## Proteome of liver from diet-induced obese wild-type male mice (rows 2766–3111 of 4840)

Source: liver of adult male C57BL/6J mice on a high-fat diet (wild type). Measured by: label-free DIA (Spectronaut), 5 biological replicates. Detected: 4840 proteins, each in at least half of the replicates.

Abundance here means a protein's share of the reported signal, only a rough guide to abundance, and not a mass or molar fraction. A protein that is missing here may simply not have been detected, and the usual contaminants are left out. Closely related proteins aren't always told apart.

Ribosomal L1 domain-containing protein 1 (Rsl1d1) [Q8BVY0]: 23 ppm; Isoform of G5E8K5, Ankyrin-3 (Ank3) [S4R2K9]: 23 ppm; AP-3 complex subunit mu-1 (Ap3m1) [Q9JKC8]: 23 ppm; S-adenosyl-L-methionine-dependent tRNA 4-demethylwyosine synthase TYW1 (Tyw1) [Q8BJM7]: 23 ppm, detected in 3 of 5; Zinc finger X-chromosomal protein (Zfx) [P17012]: 23 ppm; ADP-ribosylation factor 6 (Arf6) [P62331]: 23 ppm; 5'-AMP-activated protein kinase subunit gamma-1 (Prkag1) [O54950]: 23 ppm, detected in 4 of 5; Acylglycerol kinase, mitochondrial (Agk) [Q9ESW4]: 23 ppm, detected in 3 of 5; Adenine phosphoribosyltransferase (Aprt) [P08030]: 23 ppm; Isoform of Q5SSH7, Zinc finger ZZ-type and EF-hand domain-containing protein 1 (Zzef1) [A0A140LJ04]: 23 ppm; Leucine-rich repeat and calponin homology domain-containing protein 1 (Lrch1) [P62046]: 23 ppm; Stress-associated endoplasmic reticulum protein 2 (Serp2) [Q6TAW2]: 23 ppm, detected in 3 of 5; Cullin-3 (Cul3) [Q9JLV5]: 23 ppm, detected in 4 of 5; eIF5-mimic protein 2 (Bzw1) [Q9CQC6]: 23 ppm; Testis-expressed protein 2 (Tex2) [Q6ZPJ0]: 23 ppm; Mitochondrial mRNA pseudouridine synthase Rpusd3 (Rpusd3) [Q14AI6]: 23 ppm, detected in 3 of 5; Treacle protein (Tcof1) [O08784]: 23 ppm; Splicing factor 3A subunit 1 (Sf3a1) [Q8K4Z5]: 23 ppm; Zinc finger RNA-binding protein (Zfr) [O88532]: 22 ppm; Eukaryotic translation initiation factor 4E-binding protein 2 (Eif4ebp2) [P70445]: 22 ppm; Alpha-endosulfine (Ensa) [P60840]: 22 ppm; Cytosolic 5'-nucleotidase 3A (Nt5c3a) [Q9D020]: 22 ppm; Electron transfer flavoprotein regulatory factor 1 (Etfrf1) [Q91V16]: 22 ppm; Nuclear cap-binding protein subunit 3 (Ncbp3) [Q8BZR9]: 22 ppm, detected in 4 of 5.
NADH dehydrogenase [ubiquinone] 1 alpha subcomplex subunit 6 (Ndufa6) [Q9CQZ5]: 22 ppm; Small ribosomal subunit protein mS22 (Mrps22) [Q9CXW2]: 22 ppm; Mitochondrial import inner membrane translocase subunit Tim10 B (Timm10b) [Q9WV96]: 22 ppm, detected in 3 of 5; Iron-sulfur clusters transporter ABCB7, mitochondrial (Abcb7) [Q61102]: 22 ppm, detected in 4 of 5; Rhodanese domain-containing protein (Tstd1) [E9PY03]: 22 ppm, detected in 3 of 5; Dolichyl-diphosphooligosaccharide--protein glycosyltransferase subunit STT3B (Stt3b) [Q3TDQ1]: 22 ppm; Probable gluconokinase (Idnk) [Q8R0J8]: 22 ppm; Superkiller complex protein 8 (Skic8) [Q9ERF3]: 22 ppm; SCY1-like protein 2 (Scyl2) [Q8CFE4]: 22 ppm; Large ribosomal subunit protein uL13 (Rpl13a) [P19253]: 22 ppm; Ubiquinone biosynthesis O-methyltransferase, mitochondrial (Coq3) [Q8BMS4]: 22 ppm; NEDD8-activating enzyme E1 regulatory subunit (Nae1) [Q8VBW6]: 22 ppm; CMP-N-acetylneuraminate-beta-galactosamide-alpha-2,3-sialyltransferase 1 (St3gal1) [P54751]: 22 ppm, detected in 3 of 5; Serine/threonine-protein phosphatase 6 regulatory subunit 1 (Ppp6r1) [Q7TSI3]: 22 ppm; Ribosomal protein S6 kinase alpha-3 (Rps6ka3) [P18654]: 22 ppm; Voltage-gated monoatomic cation channel TMEM109 (Tmem109) [Q3UBX0]: 22 ppm; Tyrosine--tRNA ligase, mitochondrial (Yars2) [Q8BYL4]: 22 ppm; Lamin-B1 (Lmnb1) [P14733]: 22 ppm; Acyl-Coenzyme A dehydrogenase family, member 12 (Acad12) [D3Z7X0]: 22 ppm; Spartin (Spart) [Q8R1X6]: 22 ppm; Ubiquitin-conjugating enzyme E2 D3 (Ube2d3) [P61079]: 22 ppm, detected in 3 of 5; Golgi resident protein GCP60 (Acbd3) [Q8BMP6]: 22 ppm; Phosphatidylinositol 4-kinase alpha (Pi4ka) [E9Q3L2]: 22 ppm; Peroxisomal ATPase PEX6 (Pex6) [Q99LC9]: 22 ppm, detected in 3 of 5.
Keratin, type I cytoskeletal 19 (Krt19) [P19001]: 22 ppm; Isoform of O88447, Kinesin light chain (Klc1) [Q5UE59]: 22 ppm; SPRY domain-containing protein 4 (Spryd4) [Q91WK1]: 22 ppm; OTU domain-containing protein 4 (Otud4) [B2RRE7]: 22 ppm; Proteasome subunit beta type-10 (Psmb10) [O35955]: 22 ppm, detected in 3 of 5; E3 ubiquitin-protein ligase RNF126 (Rnf126) [Q91YL2]: 22 ppm, detected in 3 of 5; UDP-glucuronosyltransferase 3A1 (Ugt3a1) [Q3UP75]: 22 ppm, detected in 4 of 5; AMP deaminase 2 (Ampd2) [Q9DBT5]: 22 ppm; Retinoic acid receptor responder protein 2 (Rarres2) [Q9DD06]: 22 ppm, detected in 3 of 5; N-alpha-acetyltransferase 20 (Naa20) [P61600]: 22 ppm; Protein VAC14 homolog (Vac14) [Q80WQ2]: 22 ppm; DNA damage-binding protein 1 (Ddb1) [Q3U1J4]: 22 ppm; Phospholipid phosphatase 3 (Plpp3) [Q99JY8]: 22 ppm, detected in 4 of 5; KN motif and ankyrin repeat domain-containing protein 2 (Kank2) [Q8BX02]: 22 ppm; Optic atrophy 3 protein homolog (Opa3) [Q505D7]: 22 ppm, detected in 3 of 5; Probable ATP-dependent RNA helicase DDX46 (Ddx46) [Q569Z5]: 22 ppm; Erbin (Erbin) [Q80TH2]: 22 ppm; WD repeat-containing protein 44 (Wdr44) [Q6NVE8]: 22 ppm; Pleckstrin homology domain-containing family G member 3 (Plekhg3) [Q4VAC9]: 22 ppm; Tropomyosin alpha-4 chain (Tpm4) [Q6IRU2]: 22 ppm; Methylated-DNA--protein-cysteine methyltransferase (Mgmt) [P26187]: 22 ppm; Protein LSM14 homolog A (Lsm14a) [Q8K2F8]: 22 ppm; Phosphorylase b kinase regulatory subunit alpha, liver isoform (Phka2) [Q8BWJ3]: 22 ppm; DnaJ homolog subfamily B member 14 (Dnajb14) [Q149L6]: 22 ppm.
Complex I intermediate-associated protein 30, mitochondrial (Ndufaf1) [Q9CWX2]: 22 ppm; PC4 and SFRS1-interacting protein (Psip1) [Q99JF8]: 22 ppm; Immunity-related GTPase family Q protein (Irgq) [Q8VIM9]: 22 ppm; Serine/threonine-protein kinase Nek7 (Nek7) [Q9ES74]: 22 ppm, detected in 4 of 5; Ras-related GTP-binding protein C (Rragc) [Q99K70]: 22 ppm; Phosphatidylinositol 5-phosphate 4-kinase type-2 gamma (Pip4k2c) [Q91XU3]: 22 ppm; Ribosomal protein S6 kinase alpha-1 (Rps6ka1) [P18653]: 22 ppm; Ras GTPase-activating protein 3 (Rasa3) [Q60790]: 22 ppm, detected in 4 of 5; tRNA N(3)-cytidine methyltransferase METTL2 (Mettl2) [Q8BMK1]: 21 ppm; Host cell factor 1 (Hcfc1) [Q61191]: 21 ppm; Ketosamine-3-kinase (Fn3krp) [Q8K274]: 21 ppm; Pseudouridylate synthase 7 homolog (Pus7) [Q91VU7]: 21 ppm; Protein archease (Zbtb8os) [Q505B7]: 21 ppm; Leucine-rich repeat-containing protein 40 (Lrrc40) [Q9CRC8]: 21 ppm; Glutathione S-transferase A1 (Gsta1) [P13745]: 21 ppm, detected in 4 of 5; Dual E2 ubiquitin-conjugating enzyme/E3 ubiquitin-protein ligase BIRC6 (Birc6) [O88738]: 21 ppm; Caspase-8 (Casp8) [O89110]: 21 ppm; Coiled-coil domain-containing protein 90B, mitochondrial (Ccdc90b) [Q8C3X2]: 21 ppm; Activating signal cointegrator 1 (Trip4) [Q9QXN3]: 21 ppm; tRNA (guanine(37)-N(1))-methyltransferase (Trmt5) [Q9D0C4]: 21 ppm; Trans-L-3-hydroxyproline dehydratase (L3hypdh) [Q9CXA2]: 21 ppm; Huntingtin-interacting protein 1-related protein (Hip1r) [Q9JKY5]: 21 ppm; Apolipoprotein F (Apof) [Q91V80]: 21 ppm, detected in 3 of 5; Serine/threonine-protein kinase VRK1 (Vrk1) [Q80X41]: 21 ppm.
CDGSH iron-sulfur domain-containing protein 2 (Cisd2) [Q9CQB5]: 21 ppm; Microtubule-associated protein RP/EB family member 2 (Mapre2) [Q8R001]: 21 ppm; Bcl-2-like protein 13 (Bcl2l13) [P59017]: 21 ppm; Trafficking protein particle complex subunit 11 (Trappc11) [B2RXC1]: 21 ppm, detected in 4 of 5; Hematopoietic lineage cell-specific protein (Hcls1) [P49710]: 21 ppm; RNA-binding motif, single-stranded-interacting protein 1 (Rbms1) [Q91W59]: 21 ppm; Phosphatidylinositol 3-kinase catalytic subunit type 3 (Pik3c3) [Q6PF93]: 21 ppm; Mitochondrial-processing peptidase subunit beta (Pmpcb) [Q9CXT8]: 21 ppm; ABC-type organic anion transporter ABCA8B (Abca8b) [Q8K440]: 21 ppm, detected in 3 of 5; F-actin-uncapping protein LRRC16A (Carmil1) [Q6EDY6]: 21 ppm; E3 ubiquitin-protein ligase TRIP12 (Trip12) [G5E870]: 21 ppm; Spliceosome associated factor 3, U4/U6 recycling protein (Sart3) [Q9JLI8]: 21 ppm; S-methyl-5'-thioadenosine phosphorylase (Mtap) [Q9CQ65]: 21 ppm; 182 kDa tankyrase-1-binding protein (Tnks1bp1) [P58871]: 21 ppm; Interferon-induced transmembrane protein 3 (Ifitm3) [Q9CQW9]: 21 ppm, detected in 3 of 5; Serine/threonine-protein phosphatase 4 regulatory subunit 1 (Ppp4r1) [Q8K2V1]: 21 ppm; Isochorismatase domain-containing protein 2B (Isoc2b) [Q9DCC7]: 21 ppm, detected in 4 of 5; 7-dehydrocholesterol reductase (Dhcr7) [O88455]: 21 ppm, detected in 3 of 5; c-Myc-binding protein (Mycbp) [Q9EQS3]: 21 ppm; Striatin (Strn) [O55106]: 21 ppm; Dynein regulatory complex subunit 4 (Gas8) [Q60779]: 21 ppm, detected in 4 of 5; Vacuolar protein sorting-associated protein 51 homolog (Vps51) [Q3UVL4]: 21 ppm; CUGBP Elav-like family member 1 (Celf1) [P28659]: 21 ppm; Receptor-type tyrosine-protein phosphatase delta (Ptprd) [Q64487]: 21 ppm.
Proliferating cell nuclear antigen (Pcna) [P17918]: 21 ppm; Androgen-dependent TFPI-regulating protein (Adtrp) [Q8C138]: 21 ppm, detected in 4 of 5; RNA-binding protein 33 (Rbm33) [Q9CXK9]: 21 ppm; Dehydrogenase/reductase SDR family member 7B (Dhrs7b) [Q99J47]: 21 ppm, detected in 4 of 5; Translocation protein SEC62 (Sec62) [Q8BU14]: 21 ppm; Charged multivesicular body protein 4b (Chmp4b) [Q9D8B3]: 21 ppm; Cdc42 effector protein 2 (Cdc42ep2) [Q8JZX9]: 21 ppm, detected in 3 of 5; Sideroflexin-5 (Sfxn5) [Q925N0]: 21 ppm; ATP-dependent DNA/RNA helicase DHX36 (Dhx36) [Q8VHK9]: 21 ppm; EARP and GARP complex-interacting protein 1 (Eipr1) [Q8K0G5]: 21 ppm, detected in 4 of 5; Cdc42-interacting protein 4 (Trip10) [Q8CJ53]: 21 ppm, detected in 4 of 5; Serine/threonine-protein kinase MRCK alpha (Cdc42bpa) [Q3UU96]: 21 ppm, detected in 4 of 5; MOB kinase activator 2 (Mob2) [Q8VI63]: 21 ppm; Cyclin-dependent kinase 18 (Cdk18) [Q04899]: 21 ppm, detected in 4 of 5; Coagulation factor IX (F9) [P16294]: 21 ppm; Selenoprotein F (Selenof) [Q9ERR7]: 21 ppm; Dolichol-phosphate mannosyltransferase subunit 1 (Dpm1) [O70152]: 21 ppm; Exportin-7 (Xpo7) [Q9EPK7]: 21 ppm, detected in 4 of 5; Serine/threonine-protein kinase OSR1 (Oxsr1) [Q6P9R2]: 21 ppm; Coagulation factor XII (F12) [Q80YC5]: 21 ppm, detected in 4 of 5; GDP-fucose protein O-fucosyltransferase 2 (Pofut2) [Q8VHI3]: 21 ppm, detected in 3 of 5; Actin-binding Rho-activating protein (Abra) [Q8BUZ1]: 21 ppm, detected in 3 of 5; Splicing regulator ARVCF (Arvcf) [P98203]: 21 ppm; Calcium-binding protein 39 (Cab39) [Q06138]: 21 ppm.
AP-3 complex subunit sigma-1 (Ap3s1) [Q9DCR2]: 21 ppm; DDRGK domain-containing protein 1 (Ddrgk1) [Q80WW9]: 21 ppm; Oligoribonuclease, mitochondrial (Rexo2) [Q9D8S4]: 21 ppm; Mitochondrial intermediate peptidase (Mipep) [A6H611]: 20 ppm; Transcriptional regulator QRICH1 (Qrich1) [Q3UA37]: 20 ppm; Protein LSM12 (Lsm12) [Q9D0R8]: 20 ppm; Gamma-glutamylcyclotransferase (Ggct) [Q9D7X8]: 20 ppm; Pleckstrin homology-like domain family B member 2 (Phldb2) [Q8K1N2]: 20 ppm; Large ribosomal subunit protein uL3m (Mrpl3) [Q99N95]: 20 ppm; Kinesin heavy chain isoform 5C (Kif5c) [P28738]: 20 ppm; NFX1-type zinc finger-containing protein 1 (Znfx1) [Q8R151]: 20 ppm; SNW domain-containing protein 1 (Snw1) [Q9CSN1]: 20 ppm, detected in 4 of 5; Constitutive coactivator of PPAR-gamma-like protein 2 (Fam120c) [Q8C3F2]: 20 ppm; Mitochondrial import receptor subunit TOM40 homolog (Tomm40) [Q9QYA2]: 20 ppm; Regulator of microtubule dynamics protein 2 (Rmdn2) [Q8BSE0]: 20 ppm; Small ribosomal subunit protein uS7 (Rps5) [P97461]: 20 ppm; Protein canopy homolog 3 (Cnpy3) [Q9DAU1]: 20 ppm; TSC22 domain family protein 1 (Tsc22d1) [P62500]: 20 ppm; N-acetylglutamate synthase, mitochondrial (Nags) [Q8R4H7]: 20 ppm, detected in 3 of 5; MAPK regulated corepressor interacting protein 2 (Mcrip2) [Q9CQB2]: 20 ppm, detected in 3 of 5; Histone H2A type 2-C (H2ac20) [Q64523]: 20 ppm; Negative elongation factor A (Nelfa) [Q8BG30]: 20 ppm; Dephospho-CoA kinase domain-containing protein (Dcakd) [Q8BHC4]: 20 ppm, detected in 3 of 5; Complex I assembly factor TMEM126B, mitochondrial (Tmem126b) [Q9D1R1]: 20 ppm, detected in 4 of 5.
Palmitoyltransferase ZDHHC5 (Zdhhc5) [Q8VDZ4]: 20 ppm; Programmed cell death protein 6 (Pdcd6) [P12815]: 20 ppm, detected in 3 of 5; Microtubule-associated protein RP/EB family member 3 (Mapre3) [Q6PER3]: 20 ppm; Isoform of P83510, Tnik protein (Tnik) [B2RQ80]: 20 ppm, detected in 4 of 5; Disabled homolog 2 (Dab2) [P98078]: 20 ppm; Ubiquitin carboxyl-terminal hydrolase 15 (Usp15) [Q8R5H1]: 20 ppm; Transcriptional repressor p66-beta (Gatad2b) [Q8VHR5]: 20 ppm; Sphingosine kinase 2 (Sphk2) [Q9JIA7]: 20 ppm, detected in 3 of 5; Ras-related GTP-binding protein A (Rraga) [Q80X95]: 20 ppm; Arginyl-tRNA--protein transferase 1 (Ate1) [Q9Z2A5]: 20 ppm; Chromodomain-helicase-DNA-binding protein 4 (Chd4) [Q6PDQ2]: 20 ppm; Seminal vesicle secretory protein 5 (Svs5) [P30933]: 20 ppm, detected in 4 of 5; 12S rRNA N(4)-cytidine methyltransferase METTL15 (Mettl15) [Q9DCL4]: 20 ppm, detected in 4 of 5; Thymidylate kinase (Dtymk) [P97930]: 20 ppm; Tenascin XB (Tnxb) [A0A5F8MPH8]: 20 ppm; Nucleoporin SEH1 (Seh1l) [Q8R2U0]: 20 ppm, detected in 4 of 5; Golgi SNAP receptor complex member 2 (Gosr2) [O35166]: 20 ppm; Rho GTPase-activating protein 17 (Arhgap17) [Q3UIA2]: 20 ppm; Galectin-3 (Lgals3) [P16110]: 20 ppm; Rab proteins geranylgeranyltransferase component A 1 (Chm) [Q9QXG2]: 20 ppm; Isoform of Q99PI5, Phosphatidate phosphatase (Lpin2) [E9PWN0]: 20 ppm; Alpha-1,3/1,6-mannosyltransferase ALG2 (Alg2) [Q9DBE8]: 20 ppm; Troponin I, fast skeletal muscle (Tnni2) [P13412]: 20 ppm, detected in 4 of 5; GTPase-activating protein and VPS9 domain-containing protein 1 (Gapvd1) [Q6PAR5]: 20 ppm.
Nuclear inhibitor of protein phosphatase 1 (Ppp1r8) [Q8R3G1]: 20 ppm, detected in 3 of 5; Cysteine and histidine-rich domain-containing protein 1 (Chordc1) [Q9D1P4]: 20 ppm; Cytoskeleton-associated protein 4 (Ckap4) [Q8BMK4]: 20 ppm; Isoform of O54781, SRSF protein kinase 2 (Srpk2) [A0A0R4J124]: 20 ppm, detected in 4 of 5; UPF0688 protein C1orf174 homolog (MGI:2140680) [Q80WR5]: 20 ppm; Glucocorticoid receptor (Nr3c1) [P06537]: 20 ppm; Glutamate receptor ionotropic, NMDA 2B (Grin2b) [Q01097]: 20 ppm, detected in 4 of 5; Protein Shroom2 (Shroom2) [A2ALU4]: 20 ppm; ATPase WRNIP1 (Wrnip1) [Q91XU0]: 20 ppm; DNA mismatch repair protein Msh6 (Msh6) [P54276]: 20 ppm; Serine/threonine-protein phosphatase 4 regulatory subunit 2 (Ppp4r2) [Q0VGB7]: 20 ppm; Cytidine monophosphate-N-acetylneuraminic acid hydroxylase (Cmah) [Q61419]: 20 ppm; RAB7A-interacting MON1-CCZ1 complex subunit 1 (Rimoc1) [Q8BR90]: 20 ppm; Cold shock domain-containing protein E1 (Csde1) [Q91W50]: 20 ppm; Protein cordon-bleu (Cobl) [Q5NBX1]: 20 ppm; Cytoplasmic FMR1-interacting protein 1 (Cyfip1) [Q7TMB8]: 20 ppm; Exosome complex exonuclease RRP44 (Dis3) [Q9CSH3]: 20 ppm; E3 ubiquitin-protein ligase RNF213 (Rnf213) [E9Q555]: 20 ppm; Mitoguardin 2 (Miga2) [Q8BK03]: 20 ppm, detected in 4 of 5; Heme oxygenase 1 (Hmox1) [P14901]: 20 ppm; Activating signal cointegrator 1 complex subunit 2 (Ascc2) [Q91WR3]: 20 ppm; Pleckstrin homology-like domain family A member 1 (Phlda1) [Q62392]: 20 ppm; N-acetylgalactosamine kinase (Galk2) [Q68FH4]: 19 ppm; Alpha-ketoglutarate-dependent dioxygenase FTO (Fto) [Q8BGW1]: 19 ppm.
Single-stranded DNA-binding protein, mitochondrial (Ssbp1) [Q9CYR0]: 19 ppm; J domain-containing protein (Dnajc13) [D4AFX7]: 19 ppm; Deoxyribonuclease TATDN1 (Tatdn1) [Q6P8M1]: 19 ppm; Steryl-sulfatase (Sts) [P50427]: 19 ppm, detected in 3 of 5; Microfibrillar-associated protein 1A (Mfap1a/Mfap1b) [C0HKD8]: 19 ppm, detected in 4 of 5; Neurotrimin (Ntm) [Q99PJ0]: 19 ppm, detected in 4 of 5; Epsin-1 (Epn1) [Q80VP1]: 19 ppm; TSC22 domain family protein 3 (Tsc22d3) [Q9Z2S7]: 19 ppm; Arpin (Arpin) [Q9D0A3]: 19 ppm; E3 ubiquitin-protein ligase synoviolin (Syvn1) [Q9DBY1]: 19 ppm, detected in 3 of 5; Selenoprotein P (Selenop) [P70274]: 19 ppm; CAP-Gly domain-containing linker protein 2 (Clip2) [Q9Z0H8]: 19 ppm; Cell adhesion molecule 3 (Cadm3) [Q99N28]: 19 ppm; Tyrosine-protein phosphatase non-receptor type 12 (Ptpn12) [P35831]: 19 ppm; UBX domain-containing protein 1 (Ubxn1) [Q922Y1]: 19 ppm; Isoform of Q06335, Amyloid-like protein 2 (Aplp2) [Q60709]: 19 ppm; Protein OS-9 (Os9) [Q8K2C7]: 19 ppm; Myb-binding protein 1A (Mybbp1a) [Q7TPV4]: 19 ppm; Intercellular adhesion molecule 1 (Icam1) [P13597]: 19 ppm; Insulin receptor substrate 1 (Irs1) [P35569]: 19 ppm, detected in 3 of 5; RNA-binding protein NOB1 (Nob1) [Q8BW10]: 19 ppm; Peflin (Pef1) [Q8BFY6]: 19 ppm, detected in 3 of 5; ATP-dependent RNA helicase DHX15 (Dhx15) [O35286]: 19 ppm; Acyl-coenzyme A thioesterase 3 (Acot3) [Q9QYR7]: 19 ppm.
Pre-mRNA-processing factor 40 homolog A (Prpf40a) [Q9R1C7]: 19 ppm; Tudor domain-containing protein 7 (Tdrd7) [Q8K1H1]: 19 ppm, detected in 3 of 5; Phosphatidylserine decarboxylase proenzyme, mitochondrial (Pisd) [Q8BSF4]: 19 ppm; Serine/threonine-protein kinase MARK2 (Mark2) [Q05512]: 19 ppm, detected in 4 of 5; DENN domain-containing protein 4C (Dennd4c) [A6H8H2]: 19 ppm, detected in 4 of 5; DNA (cytosine-5)-methyltransferase 1 (Dnmt1) [P13864]: 19 ppm, detected in 4 of 5; Angiogenin (Ang) [P21570]: 19 ppm; Hepatocyte growth factor-regulated tyrosine kinase substrate (Hgs) [Q99LI8]: 19 ppm; BRCA2 and CDKN1A-interacting protein (Bccip) [Q9CWI3]: 19 ppm, detected in 3 of 5; Cysteine dioxygenase type 1 (Cdo1) [P60334]: 19 ppm; BAR/IMD domain-containing adapter protein 2 (Baiap2) [Q8BKX1]: 19 ppm; Exosome complex component MTR3 (Exosc6) [Q8BTW3]: 19 ppm, detected in 3 of 5; Tyrosine-protein kinase ABL2 (Abl2) [Q4JIM5]: 19 ppm, detected in 4 of 5; Trinucleotide repeat-containing gene 6B protein (Tnrc6b) [Q8BKI2]: 19 ppm; Golgi SNAP receptor complex member 1 (Gosr1) [O88630]: 19 ppm, detected in 3 of 5; Isoform of Q61490, Activated leukocyte cell adhesion molecule (Alcam) [E9Q3Q6]: 19 ppm; E3 ubiquitin-protein ligase listerin (Ltn1) [Q6A009]: 19 ppm; Collagen alpha-1(XIV) chain (Col14a1) [Q80X19]: 19 ppm; Arf-GAP domain and FG repeat-containing protein 2 (Agfg2) [Q80WC7]: 19 ppm, detected in 4 of 5; RNA-binding motif protein 6 (Rbm6) [S4R1W5]: 19 ppm; RNA polymerase-associated protein RTF1 homolog (Rtf1) [A2AQ19]: 19 ppm; BCL2/adenovirus E1B 19 kDa protein-interacting protein 3-like (Bnip3l) [Q9Z2F7]: 19 ppm; Protoporphyrinogen oxidase (Ppox) [P51175]: 19 ppm, detected in 4 of 5; H-2 class I histocompatibility antigen, D-B alpha chain (H2-D1) [P01899]: 19 ppm.
Iron-sulfur cluster assembly 2 homolog, mitochondrial (Isca2) [Q9DCB8]: 19 ppm, detected in 3 of 5; Alpha-1,3-mannosyl-glycoprotein 2-beta-N-acetylglucosaminyltransferase (Mgat1) [P27808]: 19 ppm; Isoform of P20444, Protein kinase C (Prkca) [Q4VA93]: 19 ppm; Interferon-induced 35 kDa protein homolog (Ifi35) [Q9D8C4]: 19 ppm, detected in 3 of 5; tRNA-dihydrouridine(47) synthase [NAD(P)(+)]-like (Dus3l) [Q91XI1]: 19 ppm; DNA repair protein SWI5 homolog (Swi5) [Q8K3D3]: 19 ppm; Protein Red (Ik) [Q9Z1M8]: 19 ppm; Immunity-related GTPase family M protein 3 (Igtp) [Q9DCE9]: 19 ppm, detected in 4 of 5; Peroxisomal biogenesis factor 39 (Pex39) [Q9D727]: 19 ppm, detected in 4 of 5; Golgi autoantigen, golgin subfamily b, macrogolgin 1 (Golgb1) [E9PVZ8]: 19 ppm; Isoform of Q7TPM1, BAT2_N domain-containing protein (Prrc2b) [F8WHT3]: 19 ppm; G-rich sequence factor 1 (Grsf1) [Q8C5Q4]: 19 ppm, detected in 4 of 5; Solute carrier family 35 member B1 (Slc35b1) [P97858]: 19 ppm, detected in 3 of 5; Thiamine-triphosphatase (Thtpa) [Q8JZL3]: 19 ppm, detected in 4 of 5; tRNA N6-adenosine threonylcarbamoyltransferase (Osgep) [Q8BWU5]: 19 ppm; Isoform of Q9D1G5, Leucine rich repeat containing 57 (Lrrc57) [Q8JZX5]: 19 ppm, detected in 4 of 5; Zyxin (Zyx) [Q62523]: 19 ppm; Multiple inositol polyphosphate phosphatase 1 (Minpp1) [Q9Z2L6]: 19 ppm, detected in 3 of 5; Isoform of Q921M4, Golgin subfamily A member 2 (Golga2) [A0A6I8MX07]: 19 ppm; Ashwin (MGI:2138299) [Q922M7]: 19 ppm, detected in 4 of 5; Glycine--tRNA ligase (Gars1) [Q9CZD3]: 19 ppm; N-alpha-acetyltransferase 10 (Naa10) [Q9QY36]: 19 ppm; 3-keto-steroid reductase/17-beta-hydroxysteroid dehydrogenase 7 (Hsd17b7) [O88736]: 19 ppm; Thioredoxin domain-containing protein 9 (Txndc9) [Q9CQ79]: 19 ppm.
Threonine--tRNA ligase 2, cytoplasmic (Tars3) [Q8BLY2]: 19 ppm; Mitochondrial ornithine transporter 1 (Slc25a15) [Q9WVD5]: 19 ppm; mRNA cap guanine-N(7) methyltransferase (Rnmt) [Q9D0L8]: 19 ppm; Copine-1 (Cpne1) [Q8C166]: 19 ppm, detected in 3 of 5; Isoform of Q62203, Splicing factor 3A subunit 2 (Sf3a2) [G3UVU2]: 19 ppm; Adapter Sh3bgrl (Sh3bgrl) [Q9JJU8]: 19 ppm; Ras-related protein Rab-5C (Rab5c) [P35278]: 19 ppm, detected in 3 of 5; Nucleolar and coiled-body phosphoprotein 1 (Nolc1) [E9Q5C9]: 19 ppm; Cytochrome c oxidase copper chaperone (Cox17) [P56394]: 19 ppm; H/ACA ribonucleoprotein complex subunit 2 (Nhp2) [Q9CRB2]: 19 ppm; Rho-associated protein kinase 1 (Rock1) [P70335]: 18 ppm; RAC-beta serine/threonine-protein kinase (Akt2) [Q60823]: 18 ppm; Small nuclear ribonucleoprotein-associated protein B (Snrpb/Snrpn) [P27048]: 18 ppm, detected in 3 of 5; Receptor-type tyrosine-protein phosphatase F (Ptprf) [A2A8L5]: 18 ppm, detected in 4 of 5; SUMO-activating enzyme subunit 2 (Uba2) [Q9Z1F9]: 18 ppm, detected in 3 of 5; Ubiquitin carboxyl-terminal hydrolase 33 (Usp33) [Q8R5K2]: 18 ppm; Cytoskeleton-associated protein 5 (Ckap5) [A2AGT5]: 18 ppm; DNA topoisomerase 2-beta (Top2b) [Q64511]: 18 ppm; Glutathione S-transferase Mu 5 (Gstm5) [P48774]: 18 ppm, detected in 4 of 5; La-related protein 7 (Larp7) [Q05CL8]: 18 ppm; Sorting nexin-6 (Snx6) [Q6P8X1]: 18 ppm; F-box only protein 21 (Fbxo21) [Q8VDH1]: 18 ppm; CWF19-like protein 2 (Cwf19l2) [Q8BG79]: 18 ppm; BSD domain-containing protein 1 (Bsdc1) [Q80Y55]: 18 ppm.
Nidogen-2 (Nid2) [O88322]: 18 ppm; Vacuolar protein sorting-associated protein 33A (Vps33a) [Q9D2N9]: 18 ppm; Abnormal spindle-like microcephaly-associated protein homolog (Aspm) [Q8CJ27]: 18 ppm; Inter-alpha-trypsin inhibitor heavy chain H3 (Itih3) [Q61704]: 18 ppm, detected in 3 of 5; KN motif and ankyrin repeat domains 1 (Kank1) [E9Q238]: 18 ppm; Transferrin receptor protein 2 (Tfr2) [Q9JKX3]: 18 ppm, detected in 4 of 5; Serine/threonine-protein kinase mTOR (Mtor) [Q9JLN9]: 18 ppm; Probable ATP-dependent RNA helicase DDX20 (Ddx20) [Q9JJY4]: 18 ppm, detected in 4 of 5; High mobility group protein B3 (Hmgb3) [O54879]: 18 ppm; Lysosome-associated membrane glycoprotein 1 (Lamp1) [P11438]: 18 ppm; Alpha-mannosidase 2C1 (Man2c1) [Q91W89]: 18 ppm; Sulfhydryl oxidase 1 (Qsox1) [Q8BND5]: 18 ppm, detected in 4 of 5; Probable ATP-dependent RNA helicase DDX10 (Ddx10) [Q80Y44]: 18 ppm, detected in 4 of 5; Peroxisomal membrane protein PEX16 (Pex16) [Q91XC9]: 18 ppm, detected in 4 of 5; Ecotropic viral integration site 5 protein (Evi5) [P97366]: 18 ppm; Palladin (Palld) [Q9ET54]: 18 ppm; Signal recognition particle receptor subunit alpha (Srpra) [Q9DBG7]: 18 ppm; Cytochrome P450 4V2 (Cyp4v2) [Q9DBW0]: 18 ppm, detected in 4 of 5; Acyl-coenzyme A thioesterase 9, mitochondrial (Acot9) [Q9R0X4]: 18 ppm; Actin nucleation-promoting factor WASL (Wasl) [Q91YD9]: 18 ppm, detected in 4 of 5; Exocyst complex component 7 (Exoc7) [O35250]: 18 ppm; Neuron-specific calcium-binding protein hippocalcin (Hpca) [P84075]: 18 ppm, detected in 3 of 5; Tyrosine-protein kinase CSK (Csk) [P41241]: 18 ppm; Peroxisomal membrane protein 11C (Pex11g) [Q6P6M5]: 18 ppm, detected in 3 of 5.
Myosin-14 (Myh14) [Q6URW6]: 18 ppm; Transcription termination factor 4, mitochondrial (Mterf4) [Q8BVN4]: 18 ppm; Neuroblastoma-amplified sequence (Nbas) [E9Q411]: 18 ppm; Hyaluronidase-2 (Hyal2) [O35632]: 18 ppm, detected in 3 of 5; Zinc finger Ran-binding domain-containing protein 2 (Zranb2) [Q9R020]: 18 ppm; Protein MON2 homolog (Mon2) [Q80TL7]: 18 ppm, detected in 4 of 5; Nucleolar protein 58 (Nop58) [Q6DFW4]: 18 ppm; Replication factor C subunit 1 (Rfc1) [P35601]: 18 ppm; Peroxisomal ATPase PEX1 (Pex1) [Q5BL07]: 18 ppm; ATP-dependent RNA helicase SUPV3L1, mitochondrial (Supv3l1) [Q80YD1]: 18 ppm.